Protein composition of human feces: gut microbiome and host proteins pooled across Parkinson's disease, prodromal and control donors [1-206 of 825]

Stool samples were collected from people with Parkinson's disease, from people with idiopathic REM sleep behaviour disorder (a common prodrome of Parkinson's disease), and from healthy controls, including household members. Proteins were extracted from the whole fecal material and identified against genes predicted from each sample's own metagenome and metatranscriptome assembly, together with the human proteome. The result is a metaproteome that mixes proteins from many gut bacterial species with proteins shed or secreted by the host intestine.

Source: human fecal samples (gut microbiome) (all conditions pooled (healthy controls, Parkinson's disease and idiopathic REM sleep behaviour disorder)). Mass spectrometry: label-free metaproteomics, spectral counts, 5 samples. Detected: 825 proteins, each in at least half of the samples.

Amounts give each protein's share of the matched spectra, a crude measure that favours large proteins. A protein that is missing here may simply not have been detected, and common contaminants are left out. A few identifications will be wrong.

1. Immunoglobulin kappa light chain (P0DOX7) from Homo sapiens | 1.8%
2. Chymotrypsin-like elastase family member 3A (CELA3A) [P09093] from Homo sapiens | 1.5%
3. Pyruvate, phosphate dikinase (ppdK) [A0A174P4Q5] from Blautia wexlerae | 1.2%
4. Substrate-binding domain-containing protein (GT728_12165) [A0A6L8T447] from Blautia wexlerae | 0.93%
5. Elongation factor Tu (tuf) [A0ABX2GQZ2] from Blautia wexlerae | 0.86%
6. Small ribosomal subunit protein uS7 (rpsG) [A0AAE3JCH1] from Anthropogastromicrobium aceti | 0.83%
7. Plasminogen binding protein (DXC44_04260) [A0A174ESU8] from Phocaeicola vulgatus | 0.83%
8. Small ribosomal subunit protein uS7 (rpsG) [A0A396FDQ9] from Agathobacter rectalis | 0.81%
9. IgGFc-binding protein (FCGBP) [Q9Y6R7] from Homo sapiens | 0.79%
10. Pyruvate:ferredoxin oxidoreductase (nifJ) [A0A3E5APZ5] from Agathobacter rectalis | 0.71%
11. Extracellular solute-binding protein (LK487_03325) [A0AAW4WLE9] from Agathobacter rectalis | 0.67%
12. Large ribosomal subunit protein uL5 (rplE) [A0A0M6WDS8] from Agathobacter rectalis | 0.67%
13. Glyceraldehyde-3-phosphate dehydrogenase (gap) [A0A0M6WGU9] from Agathobacter rectalis | 0.67%
14. Chaperone protein DnaK (dnaK_1) [A0A173WL69] from Agathobacter rectalis | 0.66%
15. Immunoglobulin J chain (JCHAIN) [P01591] from Homo sapiens | 0.64%
16. Pyruvate, phosphate dikinase (ppdK) [A0A0M6WKD1] from Agathobacter rectalis | 0.63%
17. Flagellin (DWY38_06395) [A0A395V3S3] from Agathobacter rectalis | 0.59%
18. ABC transporter substrate-binding protein (ERS852478_02697) [A0A174ES98] from Blautia wexlerae | 0.57%
19. Mucin-2 (MUC2) [Q02817] from Homo sapiens | 0.56%
20. 3-hydroxybutyryl-CoA dehydrogenase (fadB2) [A0A173X2Z6] from Agathobacter rectalis | 0.55%
21. Elongation factor G (fusA_2) [A0A174EZS7] from Agathobacter rectalis | 0.55%
22. Small ribosomal subunit protein uS5 (rpsE) [A0A0M6WB81] from Agathobacter rectalis | 0.53%
23. Pyruvate:ferredoxin oxidoreductase (porA) [A0A173X7K0] from Blautia wexlerae | 0.53%
24. Small ribosomal subunit protein uS4 (rpsD) [A0A414ZJ96] from Agathobacter rectalis | 0.52%
25. Intestinal-type alkaline phosphatase (ALPI) [P09923] from Homo sapiens | 0.52%
26. Chaperonin GroEL (groL) [A0A174HSW0] from Agathobacter rectalis | 0.52%
27. Polymeric immunoglobulin receptor (PIGR) [P01833] from Homo sapiens | 0.52%
28. Elongation factor Tu (tuf) [A0A174MB25] from Agathobacter rectalis | 0.51%, found in 4 of 5
29. Small ribosomal subunit protein uS10 (rpsJ) [A0ABX2GNY0] from Blautia wexlerae | 0.5%, found in 4 of 5
30. Chymotrypsin-C (CTRC) [Q99895] from Homo sapiens | 0.5%
31. Large ribosomal subunit protein uL15 (rplO) [A0ABX2GPF2] from Blautia wexlerae | 0.49%
32. Calcium-activated chloride channel regulator 1 (CLCA1) [A8K7I4] from Homo sapiens | 0.47%
33. Cell adhesion molecule CEACAM5 (CEACAM5) [P06731] from Homo sapiens | 0.46%
34. Large ribosomal subunit protein uL11 (rplK) [A0A174Q5Q2] from Blautia wexlerae | 0.45%
35. NADH peroxidase (LKD48_15425) [A0AAE3E813] from Anthropogastromicrobium aceti | 0.45%
36. Class II fructose-1,6-bisphosphate aldolase (fba) [A0A3E5ANJ2] from Agathobacter rectalis | 0.43%
37. Acetyl-CoA acetyltransferase (DXD95_03330) [A0A3E4EFZ2] from Agathobacter rectalis | 0.41%
38. Glutamate dehydrogenase (T1815_24091) [A0A0M6WSB8] from Agathobacter rectalis | 0.4%
39. Phosphoglycerate kinase (pgk) [A0A174K9E2] from Blautia wexlerae | 0.4%
40. Immunoglobulin alpha-2 heavy chain (P0DOX2) from Homo sapiens | 0.4%
41. Large ribosomal subunit protein bL19 (rplS) [A0A2U2EDP3] from Agathobacter rectalis | 0.39%
42. Small ribosomal subunit protein uS10 (rpsJ) [A0A0M6WB27] from Agathobacter rectalis | 0.39%
43. GGGtGRT protein (DW064_05460) [A0AA92U902] from Segatella copri | 0.38%
44. Formate--tetrahydrofolate ligase (fhs) [A0A564WV88] from Blautia wexlerae | 0.37%
45. Large ribosomal subunit protein bL20 (rplT) [A0A0M6WL65] from Agathobacter rectalis | 0.37%
46. Large ribosomal subunit protein uL23 (rplW) [A0AAE3JDL1] from Anthropogastromicrobium aceti | 0.37%, found in 4 of 5
47. 30S ribosomal protein S19 (rpsS) [A0ABX2GPG6] from Blautia wexlerae | 0.37%
48. Alpha-amylase 1A (AMY1A) [P0DUB6] from Homo sapiens | 0.36%, found in 4 of 5
49. Glyceraldehyde-3-phosphate dehydrogenase (gap) [A0AAE3JDC5] from Anthropogastromicrobium aceti | 0.35%
50. Dihydropteroate synthase (ERS852478_02579) [A0A174EIK9] from Blautia wexlerae | 0.35%
51. Acyl-CoA dehydrogenase (DW001_08475) [A0A0M6WEG7] from Agathobacter rectalis | 0.35%
52. Chaperonin GroEL (groL) [A0A174AIZ9] from Blautia wexlerae | 0.35%
53. Electron transfer flavoprotein large subunit (etfA) [A0A173UT43] from Agathobacter rectalis | 0.34%
54. Glyceraldehyde-3-phosphate dehydrogenase (gap) [A0A0P0M490] from Phocaeicola vulgatus | 0.34%
55. Maltose/maltodextrin-binding protein (malX) [A0A0M6WCB9] from Agathobacter rectalis | 0.34%
56. Pancreatic triacylglycerol lipase (PNLIP) [P16233] from Homo sapiens | 0.33%, found in 4 of 5
57. Scavenger receptor cysteine-rich domain-containing protein DMBT1 (DMBT1) [Q9UGM3] from Homo sapiens | 0.33%
58. Cadherin-related family member 2 (CDHR2) [Q9BYE9] from Homo sapiens | 0.33%
59. Pancreatic secretory granule membrane major glycoprotein GP2 (GP2) [P55259] from Homo sapiens | 0.32%
60. Phosphoenolpyruvate carboxykinase (ATP) (pckA) [A0AAE3E1N7] from Anthropogastromicrobium aceti | 0.32%
61. Small ribosomal subunit protein uS15 (rpsO) [A0A0M6WJY9] from Agathobacter rectalis | 0.32%
62. ABC transporter periplasmic-binding protein YtfQ (ytfQ) [A0A174S7J2] from Blautia wexlerae | 0.32%
63. Phosphoglycerate kinase (pgk) [A0A3E4XAE7] from Agathobacter rectalis | 0.31%
64. Immunoglobulin lambda-1 light chain (P0DOX8) from Homo sapiens | 0.3%
65. Large ribosomal subunit protein uL15 (rplO) [A0A0P0L1A5] from Phocaeicola vulgatus | 0.3%, found in 4 of 5
66. ATPase (BWLFYP14_02507) [A0A173WMQ1] from Blautia wexlerae | 0.3%
67. L-fucose isomerase (fucI) [A0A174DM11] from Blautia wexlerae | 0.29%, found in 4 of 5
68. Elongation factor G (GT728_07865) [A0A6L8T2G5] from Blautia wexlerae | 0.29%, found in 4 of 5
69. Electron transfer flavoprotein small subunit (etfB) [A0A0M6WD47] from Agathobacter rectalis | 0.29%, found in 4 of 5
70. Pyruvate, phosphate dikinase (ppdK) [A0AAE3E1F2] from Anthropogastromicrobium aceti | 0.28%
71. Elongation factor Tu (tufA) [A0A0P0LKW7] from Phocaeicola vulgatus | 0.28%, found in 3 of 5
72. DNA-binding protein (hup) [A0A0M6WC18] from Agathobacter rectalis | 0.28%
73. Glyceraldehyde-3-phosphate dehydrogenase (gap) [A0ABX2GLL9] from Blautia wexlerae | 0.28%, found in 4 of 5
74. Bacterial extracellular solute-binding protein (BWLFYP14_00724) [A0A174PJ94] from Blautia wexlerae | 0.28%
75. HU family DNA-binding protein (G4952_11450) [A0ABX2GQ36] from Blautia wexlerae | 0.28%, found in 3 of 5
76. Elongation factor G (fusA) [A0ABX2GSY3] from Blautia wexlerae | 0.28%, found in 4 of 5
77. Small ribosomal subunit protein uS7 (rpsG) [A0A6L8XPF7] from Blautia wexlerae | 0.27%, found in 4 of 5
78. Ketol-acid reductoisomerase (NADP(+)) (ilvC) [A0A173S6G4] from Agathobacter rectalis | 0.27%
79. Tetratricopeptide repeat (BvMPK_2937) [A0A0P0M438] from Phocaeicola vulgatus | 0.27%, found in 4 of 5
80. Actin, alpha skeletal muscle (ACTA1) [P68133] from Homo sapiens | 0.26%
81. Neutral ceramidase (ASAH2) [Q9NR71] from Homo sapiens | 0.26%, found in 4 of 5
82. Iron-sulfur cluster assembly scaffold protein (DW703_17005) [A0A173S899] from Agathobacter rectalis | 0.26%, found in 4 of 5
83. Small ribosomal subunit protein uS12 (rpsL) [A0A0M6WAQ5] from Agathobacter rectalis | 0.26%
84. Small ribosomal subunit protein uS8 (rpsH) [A0A174MH39] from Blautia wexlerae | 0.25%
85. Probable transaldolase (fsa) [A0A0M6WNF0] from Agathobacter rectalis | 0.25%
86. Chaperonin GroEL (groL) [A0AA90VG26] from Segatella copri | 0.25%
87. DNA-directed RNA polymerase subunit beta' (rpoC) [A0A174FG34] from Blautia wexlerae | 0.25%
88. Propanediol utilization protein PduA (pduA_2) [A0A174NDG3] from Blautia wexlerae | 0.25%
89. sn-glycerol-3-phosphate import ATP-binding protein UgpC (ugpC) [A0A173SFJ1] from Agathobacter rectalis | 0.25%
90. Cobalt chelatase (GT712_07800) [A0A6L8XSJ6] from Blautia wexlerae | 0.25%, found in 4 of 5
91. Extracellular solute-binding protein (DW912_05045) [A0A413U602] from Agathobacter rectalis | 0.24%
92. Cold shock domain-containing protein (G4952_10975) [A0ABX2GRR4] from Blautia wexlerae | 0.24%
93. Carbon monoxide dehydrogenase (cooS1) [A0A564WUH1] from Blautia wexlerae | 0.24%, found in 4 of 5
94. Large ribosomal subunit protein uL1 (rplA) [A0A413TZQ8] from Agathobacter rectalis | 0.24%
95. Fucose isomerase (F7D73_05730) [A0A6G1TZ65] from Segatella copri | 0.23%, found in 3 of 5
96. Triosephosphate isomerase (tpiA) [A0A174KDY0] from Blautia wexlerae | 0.23%, found in 4 of 5
97. Small ribosomal subunit protein uS2 (rpsB) [A0A564WJD8] from Blautia wexlerae | 0.23%
98. Carboxypeptidase B (CPB1) [P15086] from Homo sapiens | 0.23%, found in 4 of 5
99. 50S ribosomal protein L27 (rpmA) [A0ABX2GQF6] from Blautia wexlerae | 0.23%, found in 4 of 5
100. Small ribosomal subunit protein uS5 (rpsE) [A0ABX2GR07] from Blautia wexlerae | 0.23%
101. Elongation factor Ts (tsf) [A0A173RLZ6] from Agathobacter rectalis | 0.23%, found in 4 of 5
102. Chaperone protein DnaK (dnaK) [A0ABX2GQT2] from Blautia wexlerae | 0.22%, found in 4 of 5
103. Small ribosomal subunit protein uS9 (rpsI) [A0A3E4Y2V9] from Agathobacter rectalis | 0.22%
104. CO-methylating acetyl-CoA synthase (BWLFYP14_02451) [A0A174JIM0] from Blautia wexlerae | 0.22%, found in 3 of 5
105. Inosine-5'-monophosphate dehydrogenase (guaB) [A0A0M6WPV8] from Agathobacter rectalis | 0.22%
106. ATP synthase subunit beta (atpD) [A0A229I800] from Segatella copri | 0.22%
107. Chymotrypsinogen B2 (CTRB2) [Q6GPI1] from Homo sapiens | 0.21%, found in 4 of 5
108. Formate acetyltransferase (pflB) [A0AAE3E747] from Anthropogastromicrobium aceti | 0.21%, found in 3 of 5
109. Small ribosomal subunit protein uS10 (rpsJ) [A0AAE3JCJ2] from Anthropogastromicrobium aceti | 0.21%, found in 3 of 5
110. Autoinducer 2 ABC transporter substrate-binding protein (G4952_00030) [A0ABX2GIV8] from Blautia wexlerae | 0.21%
111. MBG domain-containing protein (GT712_05165) [A0A6L8XT59] from Blautia wexlerae | 0.2%
112. Histone H4 (H4C1) [P62805] from Homo sapiens | 0.2%
113. 30S ribosomal protein S1 (rps1_2) [A0A564WW57] from Blautia wexlerae | 0.2%, found in 4 of 5
114. DNA-directed RNA polymerase subunit beta (rpoB) [A0A414HY84] from Agathobacter rectalis | 0.2%
115. Dipeptidase 1 (DPEP1) [P16444] from Homo sapiens | 0.2%, found in 4 of 5
116. Fructose-bisphosphate aldolase (fda) [A0A0P0LFD2] from Phocaeicola vulgatus | 0.19%, found in 4 of 5
117. Phosphoenolpyruvate carboxykinase (ATP) (pckA) [A0A174AB59] from Blautia wexlerae | 0.19%
118. Chaperonin GroEL (hsp60) [Q3S602] from Phocaeicola vulgatus | 0.19%
119. Trypsin-2 (PRSS2) [P07478] from Homo sapiens | 0.19%, found in 4 of 5
120. Ferrous iron transport protein A (feoA) [A0A0M6WXI3] from Agathobacter rectalis | 0.19%
121. Adenylate kinase (G4952_09615) [A0ABX2GQV9] from Blautia wexlerae | 0.19%
122. Ketol-acid reductoisomerase (ilvC) [A0ABX2GM12] from Blautia wexlerae | 0.19%
123. Phosphoenolpyruvate carboxykinase (ATP) (pckA) [A0A7J5GBS2] from Phocaeicola vulgatus | 0.18%, found in 4 of 5
124. Large ribosomal subunit protein bL12 (rplL) [A0AAE3E458] from Anthropogastromicrobium aceti | 0.18%
125. Phosphoribosylformylglycinamidine synthase (DXB72_05630) [A0A3E5AP73] from Agathobacter rectalis | 0.18%, found in 3 of 5
126. DNA-directed RNA polymerase subunit alpha (rpoA) [A0A414IYH3] from Agathobacter rectalis | 0.18%, found in 3 of 5
127. Small ribosomal subunit protein uS7 (rpsG) [A0A174H6G9] from Phocaeicola vulgatus | 0.18%
128. Glyceraldehyde-3-phosphate dehydrogenase (gap) [A0A229I581] from Segatella copri | 0.18%, found in 4 of 5
129. Phosphoglycerate kinase (pgk) [A0A0P0LPD3] from Phocaeicola vulgatus | 0.18%
130. Aldehyde oxidoreductase (mop_2) [A0A174MS00] from Blautia wexlerae | 0.18%, found in 4 of 5
131. Large ribosomal subunit protein uL6 (rplF) [A0A413BI99] from Agathobacter rectalis | 0.18%
132. Phosphate acetyltransferase (pta) [A0ABX2GMB5] from Blautia wexlerae | 0.17%
133. PspA/IM30 family protein (LKD48_10530) [A0AAE3E4G9] from Anthropogastromicrobium aceti | 0.17%, found in 3 of 5
134. Cell adhesion molecule CEACAM6 (CEACAM6) [P40199] from Homo sapiens | 0.17%
135. Biotin/lipoyl-binding carrier protein (gcdC) [A0A174R0Y5] from Blautia wexlerae | 0.17%
136. CUB and zona pellucida-like domain-containing protein 1 (CUZD1) [Q86UP6] from Homo sapiens | 0.17%, found in 4 of 5
137. Intelectin-2 (ITLN2) [Q8WWU7] from Homo sapiens | 0.17%, found in 3 of 5
138. Large ribosomal subunit protein bL12 (rplL) [A0ABX2GSW3] from Blautia wexlerae | 0.17%
139. Small ribosomal subunit protein uS13 (rpsM) [A0AAE3E506] from Anthropogastromicrobium aceti | 0.17%
140. Large ribosomal subunit protein uL5 (rplE) [A0A174UMT0] from Segatella copri | 0.17%, found in 4 of 5
141. Extracellular solute-binding protein (lacE_3) [A0A174QQK1] from Blautia wexlerae | 0.17%
142. Class II fructose-1,6-bisphosphate aldolase (fba) [A0A564WNF2] from Blautia wexlerae | 0.16%, found in 4 of 5
143. 50S ribosomal protein L5 (rplE) [A0ABX2GNW9] from Blautia wexlerae | 0.16%
144. Glucose-6-phosphate isomerase (pgi) [A0A173UWP0] from Agathobacter rectalis | 0.16%, found in 3 of 5
145. Extracellular solute-binding protein (GT712_09390) [A0A6L8XU90] from Blautia wexlerae | 0.16%
146. Large ribosomal subunit protein uL14 (rplN) [A0A0M6WCJ2] from Agathobacter rectalis | 0.16%
147. Chaperone protein DnaK (dnaK) [A0A6A7W9X2] from Segatella copri | 0.16%
148. Cell adhesion molecule CEACAM7 (CEACAM7) [Q14002] from Homo sapiens | 0.16%
149. Large ribosomal subunit protein bL17 (rplQ) [A0A173V3W7] from Agathobacter rectalis | 0.16%
150. Pyruvate:ferredoxin (Flavodoxin) oxidoreductase (nifJ) [A0AA92T3J7] from Segatella copri | 0.16%, found in 3 of 5
151. Carbohydrate ABC transporter substrate-binding protein (PNE45_04945) [A0AAP3Q261] from Agathobacter rectalis | 0.16%, found in 3 of 5
152. ABC transporter substrate-binding protein (LKD48_15190) [A0AAE3E6T4] from Anthropogastromicrobium aceti | 0.16%
153. Sugar ABC transporter substrate-binding protein (DW172_09585) [A0A395ZJY3] from Agathobacter rectalis | 0.16%, found in 4 of 5
154. Small ribosomal subunit protein uS8 (rpsH) [A0A0P0LFV1] from Phocaeicola vulgatus | 0.16%
155. Chaperone protein DnaK (dnaK) [A0A0P0M2D0] from Phocaeicola vulgatus | 0.16%
156. Fucose isomerase (BWLFYP14_02105) [A0A174MMH6] from Blautia wexlerae | 0.16%, found in 3 of 5
157. ATPase (GKE07_05310) [A0A6L5T8I0] from Agathobacter rectalis | 0.15%
158. Large ribosomal subunit protein uL11 (rplK) [A0A6G1U453] from Segatella copri | 0.15%
159. Phosphoenolpyruvate carboxykinase (ATP) (pckA) [A0A2U2EKX2] from Agathobacter rectalis | 0.15%, found in 4 of 5
160. Elongation factor Tu (tuf) [A0AAE3E557] from Anthropogastromicrobium aceti | 0.15%, found in 3 of 5
161. Aldehyde-alcohol dehydrogenase (adhE) [A0A0M6WMQ0] from Agathobacter rectalis | 0.15%, found in 4 of 5
162. ABC transporter substrate-binding protein (LKD48_15525) [A0AAE3E675] from Anthropogastromicrobium aceti | 0.15%
163. Beta-enolase (ENO3) [P13929] from Homo sapiens | 0.15%
164. Galectin-3-binding protein (LGALS3BP) [Q08380] from Homo sapiens | 0.15%
165. Carboxyl transferase (G4319_07435) [A0AAX0BHC2] from Agathobacter rectalis | 0.15%, found in 3 of 5
166. Elongation factor Tu (tuf) [A0AAW5UWH9] from Segatella copri | 0.15%, found in 4 of 5
167. Large ribosomal subunit protein uL15 (rplO) [A0A3E4EAG0] from Agathobacter rectalis | 0.15%, found in 4 of 5
168. Carboxypeptidase A1 (CPA1) [P15085] from Homo sapiens | 0.15%
169. Large ribosomal subunit protein bL12 (rplL) [A0A0P0LM46] from Phocaeicola vulgatus | 0.15%
170. Phosphoserine aminotransferase (serC) [A0A0M6WJE0] from Agathobacter rectalis | 0.14%, found in 4 of 5
171. succinate dehydrogenase (DW079_07360) [A0A3R6F9J8] from Segatella copri | 0.14%, found in 3 of 5
172. Xaa-Pro aminopeptidase 2 (XPNPEP2) [O43895] from Homo sapiens | 0.14%, found in 4 of 5
173. Cytosol non-specific dipeptidase (GAS37_16855) [A0A7J5FYV3] from Phocaeicola vulgatus | 0.14%, found in 3 of 5
174. Malate dehydrogenase (mdh) [A0A0P0M5Q2] from Phocaeicola vulgatus | 0.14%
175. Large ribosomal subunit protein uL24 (rplX) [A0AAE3E5Y4] from Anthropogastromicrobium aceti | 0.14%, found in 3 of 5
176. Phosphoglycerate kinase (pgk) [A0AAE3E4P2] from Anthropogastromicrobium aceti | 0.14%, found in 4 of 5
177. Oxaloacetate decarboxylase subunit alpha (DW001_01040) [A0A396FQ10] from Agathobacter rectalis | 0.14%, found in 4 of 5
178. Small ribosomal subunit protein uS4 (rpsD) [A0AB35ZED6] from Segatella copri | 0.14%
179. Trehalose import ATP-binding protein SugC (ugpC_1) [A0A173YFF5] from Blautia wexlerae | 0.14%, found in 4 of 5
180. Elongation factor G (fusA) [A0AAW5TUQ3] from Segatella copri | 0.14%, found in 4 of 5
181. Pyruvate, phosphate dikinase (F7D73_06785) [A0A6G1U0V1] from Segatella copri | 0.14%, found in 3 of 5
182. Acetate kinase (ackA) [A0A174PD18] from Blautia wexlerae | 0.14%, found in 4 of 5
183. Fucose isomerase (LD38_09160) [A0A2U2EH54] from Agathobacter rectalis | 0.14%, found in 3 of 5
184. Small ribosomal subunit protein uS15 (rpsO) [A0ABX2GS07] from Blautia wexlerae | 0.14%, found in 3 of 5
185. Large ribosomal subunit protein bL12 (rplL) [A0A413MBN2] from Agathobacter rectalis | 0.13%
186. Large ribosomal subunit protein uL2 (rplB) [A0A0M6WB18] from Agathobacter rectalis | 0.13%
187. Large ribosomal subunit protein bL20 (rplT) [A0AAE3JCP2] from Anthropogastromicrobium aceti | 0.13%
188. OmpA family protein (CFT61_14985) [A0A229I243] from Segatella copri | 0.13%, found in 4 of 5
189. Large ribosomal subunit protein uL18 (rplR) [A0AAE3JCI1] from Anthropogastromicrobium aceti | 0.13%
190. 30S ribosomal protein S17 (rpsQ) [A0ABX2GR32] from Blautia wexlerae | 0.13%
191. Carboxyl transferase (BWLFYP14_02974) [A0A174R596] from Blautia wexlerae | 0.13%
192. Glutamate dehydrogenase (gdhA) [A0AAE3E1P8] from Anthropogastromicrobium aceti | 0.13%
193. Triosephosphate isomerase (tpiA) [A0A3E4M7E5] from Agathobacter rectalis | 0.13%, found in 4 of 5
194. Aminopeptidase N (ANPEP) [P15144] from Homo sapiens | 0.13%, found in 4 of 5
195. Small ribosomal subunit protein uS2 (rpsB) [A0A0P0LKH3] from Phocaeicola vulgatus | 0.13%
196. GGGtGRT protein (G4952_08805) [A0ABX2GNL9] from Blautia wexlerae | 0.13%, found in 3 of 5
197. NIF system FeS cluster assembly NifU N-terminal domain-containing protein (BWLFYP14_00388) [A0A174JFN9] from Blautia wexlerae | 0.13%
198. Uncharacterized protein (G4319_07010) [A0AAX0BH08] from Agathobacter rectalis | 0.13%, found in 4 of 5
199. Pyruvate:ferredoxin (Flavodoxin) oxidoreductase (nifJ) [A0A415BJJ7] from Phocaeicola vulgatus | 0.13%, found in 3 of 5
200. Large ribosomal subunit protein bL27 (rpmA) [A0A0M6WIA7] from Agathobacter rectalis | 0.13%, found in 3 of 5
201. transketolase (F7D73_00460) [A0A6G1TX17] from Segatella copri | 0.12%, found in 3 of 5
202. Multiple sugar-binding periplasmic protein sbpA (sbpA_1) [A0A174KND5] from Blautia wexlerae | 0.12%, found in 4 of 5
203. Small ribosomal subunit protein uS3 (rpsC) [A0A0M6WCK9] from Agathobacter rectalis | 0.12%
204. NADH peroxidase (FYJ72_01335) [A0A6A7UJV0] from Segatella copri | 0.12%, found in 4 of 5
205. short-chain-enoyl-CoA hydratase (DXB72_08475) [A0A3E5ANQ7] from Agathobacter rectalis | 0.12%, found in 3 of 5
206. Glutamate dehydrogenase (gdhB) [A0A0P0M5R0] from Phocaeicola vulgatus | 0.12%, found in 3 of 5

Bacterial housekeeping and fermentation proteins are prominent, including ribosomal proteins, elongation factor Tu, glyceraldehyde-3-phosphate dehydrogenase, pyruvate, phosphate dikinase and pyruvate:ferredoxin oxidoreductase, typical of obligate anaerobes such as Segatella, Agathobacter and Blautia; flagellin also ranks high. Host proteins reflect intestinal secretions: immunoglobulin kappa and alpha chains with the J chain and polymeric immunoglobulin receptor (secretory IgA), pancreatic chymotrypsin-like elastase 3A and chymotrypsin-C, and goblet-cell products such as mucin-2, IgGFc-binding protein and CLCA1. Many bacterial proteins carry only locus-tag names. Values are shares of spectral counts, not absolute amounts.